Title: Caenorhabditis elegans Peptidase S1 domain-containing protein (try-14)

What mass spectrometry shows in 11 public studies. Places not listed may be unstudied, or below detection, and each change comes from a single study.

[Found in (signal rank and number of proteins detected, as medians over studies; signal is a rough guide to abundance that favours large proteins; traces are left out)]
- whole organism [rank 560 of 4300 (4 studies, 190 to 2000)]
- whole worm [rank 470 of 1400 (1 study)]
- whole body [rank 840 of 1800 (3 studies, 330 to 920)]
- whole animal [rank 1400 of 4700 (2 studies, 1200 to 1500)]

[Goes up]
- insoluble protein aggregates from Caenorhabditis elegans | day 6 vs day 0, wild type | 4.7-fold (n=3)